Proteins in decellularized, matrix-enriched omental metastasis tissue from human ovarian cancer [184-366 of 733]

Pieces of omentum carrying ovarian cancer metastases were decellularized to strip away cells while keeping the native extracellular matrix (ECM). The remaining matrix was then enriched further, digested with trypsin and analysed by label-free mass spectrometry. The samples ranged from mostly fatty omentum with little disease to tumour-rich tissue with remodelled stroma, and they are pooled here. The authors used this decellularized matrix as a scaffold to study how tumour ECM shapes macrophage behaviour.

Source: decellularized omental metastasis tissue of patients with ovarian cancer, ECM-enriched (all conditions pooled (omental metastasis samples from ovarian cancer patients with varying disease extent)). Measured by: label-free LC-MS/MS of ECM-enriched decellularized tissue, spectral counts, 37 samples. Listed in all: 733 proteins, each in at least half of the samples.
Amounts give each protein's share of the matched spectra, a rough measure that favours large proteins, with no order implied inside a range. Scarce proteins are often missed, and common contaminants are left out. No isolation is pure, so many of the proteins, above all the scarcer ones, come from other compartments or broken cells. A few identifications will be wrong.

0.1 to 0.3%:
- ASPH, Aspartyl/asparaginyl beta-hydroxylase [Q12797]
- CTSD, Cathepsin D [P07339]
- EEF2, Elongation factor 2 [P13639]
- EIF4A1, Eukaryotic initiation factor 4A-I [P60842]
- FH, Fumarate hydratase, mitochondrial [P07954]
- FLOT1, Flotillin-1 [O75955]
- FLOT2, Flotillin-2 [Q14254]
- GPD1, Glycerol-3-phosphate dehydrogenase [NAD(+)], cytoplasmic [P21695]
- HSD17B10, 3-hydroxyacyl-CoA dehydrogenase type-2 [Q99714]
- ITGA1, Integrin alpha-1 [P56199]
- LCP1, Plastin-2 [P13796]
- LMNB2, Lamin-B2 [Q03252]
- LRP1, Prolow-density lipoprotein receptor-related protein 1 [Q07954]
- MAOA, Amine oxidase [flavin-containing] A [P21397]
- MYH14, Myosin-14 [Q7Z406]
- OLFML3, Olfactomedin-like protein 3 [Q9NRN5]
- PCYOX1, Prenylcysteine oxidase 1 [Q9UHG3]
- PDHA1, Pyruvate dehydrogenase E1 component subunit alpha, somatic form, mitochondrial [P08559]
- PDIA6, Protein disulfide-isomerase A6 [Q15084]
- RPS9, Small ribosomal subunit protein uS4 [P46781]
- RRAS, Ras-related protein R-Ras [P10301]
- SERPINA3, Alpha-1-antichymotrypsin [P01011]
- SERPINF1, Pigment epithelium-derived factor [P36955]
- SLC25A24, Mitochondrial adenyl nucleotide antiporter SLC25A24 [Q6NUK1]
- SUCLG2, Succinate--CoA ligase [GDP-forming] subunit beta, mitochondrial [Q96I99]
- TCP1, T-complex protein 1 subunit alpha [P17987]
- TXNDC5, Thioredoxin domain-containing protein 5 [Q8NBS9]
- UGP2, UTP--glucose-1-phosphate uridylyltransferase [Q16851]
- UQCRC2, Cytochrome b-c1 complex subunit 2, mitochondrial [P22695]
- VAT1, Synaptic vesicle membrane protein VAT-1 homolog [Q99536]
- VDAC2, Non-selective voltage-gated ion channel VDAC2 [P45880]

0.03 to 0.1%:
- ACAA2, 3-ketoacyl-CoA thiolase, mitochondrial [P42765]
- ACADS, Short-chain specific acyl-CoA dehydrogenase, mitochondrial [P16219]
- ACAT1, Acetyl-CoA acetyltransferase, mitochondrial [P24752]
- ACO1, Cytoplasmic aconitate hydratase [P21399]
- ACOT1, Acyl-coenzyme A thioesterase 1 [Q86TX2]
- ACTR3, Actin-related protein 3 [P61158]
- AIFM1, Apoptosis-inducing factor 1, mitochondrial [O95831]
- AK3, GTP:AMP phosphotransferase AK3, mitochondrial [Q9UIJ7]
- ALDH3A2, Aldehyde dehydrogenase family 3 member A2 [P51648]
- ALDH9A1, 4-trimethylaminobutyraldehyde dehydrogenase [P49189]
- AMBP, Protein AMBP [P02760]
- ANXA11, Annexin A11 [P50995]
- APCS, Serum amyloid P-component [P02743]
- APOA4, Apolipoprotein A-IV [P06727]
- APOE, Apolipoprotein E [P02649]
- ARF4, ADP-ribosylation factor 4 [P18085]
- ARPC2, Actin-related protein 2/3 complex subunit 2 [O15144]
- ATP2B4, Plasma membrane calcium-transporting ATPase 4 [P23634]
- ATP5MG, ATP synthase F(0) complex subunit g, mitochondrial [O75964]
- ATP5PB, ATP synthase peripheral stalk subunit b, mitochondrial [P24539]
- ATP5PD, ATP synthase peripheral stalk subunit d, mitochondrial [O75947]
- BLVRB, Flavin reductase (NADPH) [P30043]
- C1QBP, Complement component 1 Q subcomponent-binding protein, mitochondrial [Q07021]
- C4BPA, C4b-binding protein alpha chain [P04003]
- CA1, Carbonic anhydrase 1 [P00915]
- CALM1, Calmodulin-1 [P0DP23]
- CAP1, Adenylyl cyclase-associated protein 1 [Q01518]
- CAPZB, F-actin-capping protein subunit beta [P47756]
- CCT3, T-complex protein 1 subunit gamma [P49368]
- CCT4, T-complex protein 1 subunit delta [P50991]
- CCT5, T-complex protein 1 subunit epsilon [P48643]
- CCT6A, T-complex protein 1 subunit zeta [P40227]
- CCT7, T-complex protein 1 subunit eta [Q99832]
- CCT8, T-complex protein 1 subunit theta [P50990]
- CD81, CD81 antigen [P60033]
- CFB, Complement factor B [P00751]
- CFL1, Cofilin-1 [P23528]
- CHCHD3, MICOS complex subunit MIC19 [Q9NX63]
- CHMP4B, Charged multivesicular body protein 4b [Q9H444]
- CMA1, Chymase [P23946]
- CNN1, Calponin-1 [P51911]
- COL4A1, Collagen alpha-1(IV) chain [P02462]
- COL5A2, Collagen alpha-2(V) chain [P05997]
- COL6A6, Collagen alpha-6(VI) chain [A6NMZ7]
- COX4I1, Cytochrome c oxidase subunit 4 isoform 1, mitochondrial [P13073]
- CRYZ, Quinone oxidoreductase [Q08257]
- DDOST, Dolichyl-diphosphooligosaccharide--protein glycosyltransferase 48 kDa subunit [P39656]
- DECR1, 2,4-dienoyl-CoA reductase [(3E)-enoyl-CoA-producing], mitochondrial [Q16698]
- DHX9, ATP-dependent RNA helicase A [Q08211]
- DLAT, Dihydrolipoyllysine-residue acetyltransferase component of pyruvate dehydrogenase complex, mitochondrial [P10515]
- DPYSL2, Dihydropyrimidinase-related protein 2 [Q16555]
- DPYSL3, Dihydropyrimidinase-related protein 3 [Q14195]
- EEF1G, Elongation factor 1-gamma [P26641]
- EFEMP1, EGF-containing fibulin-like extracellular matrix protein 1 [Q12805]
- EHD1, EH domain-containing protein 1 [Q9H4M9]
- EHD4, EH domain-containing protein 4 [Q9H223]
- ERP44, Endoplasmic reticulum resident protein 44 [Q9BS26]
- FERMT2, Fermitin family homolog 2 [Q96AC1]
- FLNB, Filamin-B [O75369]
- FMOD, Fibromodulin [Q06828]
- GDI2, Rab GDP dissociation inhibitor beta [P50395]
- GNAS, Guanine nucleotide-binding protein G(s) subunit alpha isoforms short [P63092]
- GNB1, Guanine nucleotide-binding protein G(I)/G(S)/G(T) subunit beta-1 [P62873]
- GNG12, Guanine nucleotide-binding protein G(I)/G(S)/G(O) subunit gamma-12 [Q9UBI6]
- GSTK1, Glutathione S-transferase kappa 1 [Q9Y2Q3]
- GSTP1, Glutathione S-transferase P [P09211]
- H2AC21, Histone H2A type 2-B [Q8IUE6]
- HADH, Hydroxyacyl-coenzyme A dehydrogenase, mitochondrial [Q16836]
- HBD, Hemoglobin subunit delta [P02042]
- HK1, Hexokinase-1 [P19367]
- HLA-A, HLA class I histocompatibility antigen, A alpha chain [P04439]
- HLA-DRA, HLA class II histocompatibility antigen, DR alpha chain [P01903]
- HLA-DRB1, HLA class II histocompatibility antigen, DRB1 beta chain [P01911]
- HNRNPA2B1, Heterogeneous nuclear ribonucleoproteins A2/B1 [P22626]
- HNRNPK, Heterogeneous nuclear ribonucleoprotein K [P61978]
- HNRNPR, Heterogeneous nuclear ribonucleoprotein R [O43390]
- HP, Haptoglobin [P00738]
- HSD17B4, Peroxisomal multifunctional enzyme type 2 [P51659]
- HSPE1, 10 kDa heat shock protein, mitochondrial [P61604]
- HYOU1, Hypoxia up-regulated protein 1 [Q9Y4L1]
- IDH1, Isocitrate dehydrogenase [NADP] cytoplasmic [O75874]
- IGHG3, Immunoglobulin heavy constant gamma 3 [P01860]
- IGLC2, Immunoglobulin lambda constant 2 [P0DOY2]
- ILK, Scaffold protein ILK [Q13418]
- ITGAV, Integrin alpha-V [P06756]
- ITGB2, Integrin beta-2 [P05107]
- ITIH1, Inter-alpha-trypsin inhibitor heavy chain H1 [P19827]
- KCTD12, BTB/POZ domain-containing protein KCTD12 [Q96CX2]
- LDHB, L-lactate dehydrogenase B chain [P07195]
- LIPE, Hormone-sensitive lipase [Q05469]
- LMNB1, Lamin-B1 [P20700]
- LRPPRC, Leucine-rich PPR motif-containing protein, mitochondrial [P42704]
- MACROH2A1, Core histone macro-H2A.1 [O75367]
- MCAM, Cell surface glycoprotein MUC18 [P43121]
- MDH2, Malate dehydrogenase, mitochondrial [P40926]
- MLEC, Malectin [Q14165]
- MTHFD1, C-1-tetrahydrofolate synthase, cytoplasmic [P11586]
- MYL9, Myosin regulatory light polypeptide 9 [P24844]
- MYO18A, Unconventional myosin-XVIIIa [Q92614]
- NCL, Nucleolin [P19338]
- NDUFA5, NADH dehydrogenase [ubiquinone] 1 alpha subcomplex subunit 5 [Q16718]
- NDUFS1, NADH-ubiquinone oxidoreductase 75 kDa subunit, mitochondrial [P28331]
- NDUFS3, NADH dehydrogenase [ubiquinone] iron-sulfur protein 3, mitochondrial [O75489]
- NME2, Nucleoside diphosphate kinase B [P22392]
- NPM1, Nucleophosmin [P06748]
- P0DOX8, Immunoglobulin lambda-1 light chain
- PCBP1, Poly(rC)-binding protein 1 [Q15365]
- PDHB, Pyruvate dehydrogenase E1 component subunit beta, mitochondrial [P11177]
- PHGDH, D-3-phosphoglycerate dehydrogenase [O43175]
- PPIB, Peptidyl-prolyl cis-trans isomerase B [P23284]
- PRDX2, Peroxiredoxin-2 [P32119]
- PRDX3, Thioredoxin-dependent peroxide reductase, mitochondrial [P30048]
- PRDX5, Peroxiredoxin-5, mitochondrial [P30044]
- PRXL2A, Peroxiredoxin-like 2A [Q9BRX8]
- PTGIS, Prostacyclin synthase [Q16647]
- RAB11B, Ras-related protein Rab-11B [Q15907]
- RAB7A, Ras-related protein Rab-7a [P51149]
- RAC1, Ras-related C3 botulinum toxin substrate 1 [P63000]
- RACK1, Small ribosomal subunit protein RACK1 [P63244]
- RAP1B, Ras-related protein Rap-1b [P61224]
- RPLP0, Large ribosomal subunit protein uL10 [P05388]
- RPLP2, Large ribosomal subunit protein P2 [P05387]
- RPS18, Small ribosomal subunit protein uS13 [P62269]
- RPS2, Small ribosomal subunit protein uS5 [P15880]
- RPS4X, Small ribosomal subunit protein eS4, X isoform [P62701]
- S100A10, Protein S100-A10 [P60903]
- S100A11, Protein S100-A11 [P31949]
- SAMHD1, Deoxynucleoside triphosphate triphosphohydrolase SAMHD1 [Q9Y3Z3]
- SBSPON, Somatomedin-B and thrombospondin type-1 domain-containing protein [Q8IVN8]
- SDHA, Succinate dehydrogenase [ubiquinone] flavoprotein subunit, mitochondrial [P31040]
- SND1, Staphylococcal nuclease domain-containing protein 1 [Q7KZF4]
- SPTB, Spectrin beta chain, erythrocytic [P11277]
- SQOR, Sulfide:quinone oxidoreductase, mitochondrial [Q9Y6N5]
- SSR1, Translocon-associated protein subunit alpha [P43307]
- STOML2, Stomatin-like protein 2, mitochondrial [Q9UJZ1]
- SUCLA2, Succinate--CoA ligase [ADP-forming] subunit beta, mitochondrial [Q9P2R7]
- TALDO1, Transaldolase [P37837]
- TF, Serotransferrin [P02787]
- TINAGL1, Tubulointerstitial nephritis antigen-like [Q9GZM7]
- TMT1A, Thiol S-methyltransferase TMT1A [Q9H8H3]
- TPSB2, Tryptase beta-2 [P20231]
- TUBB4B, Tubulin beta-4B chain [P68371]
- UBA1, Ubiquitin-like modifier-activating enzyme 1 [P22314]
- UGGT1, UDP-glucose:glycoprotein glucosyltransferase 1 [Q9NYU2]
- UQCRC1, Cytochrome b-c1 complex subunit 1, mitochondrial [P31930]
- UQCRFS1, Cytochrome b-c1 complex subunit Rieske, mitochondrial [P47985]
- VCP, Transitional endoplasmic reticulum ATPase [P55072]
- VTN, Vitronectin [P04004]
- XRCC5, X-ray repair cross-complementing protein 5 [P13010]
- YWHAB, 14-3-3 protein beta/alpha [P31946]
- YWHAG, 14-3-3 protein gamma [P61981]
- YWHAZ, 14-3-3 protein zeta/delta [P63104]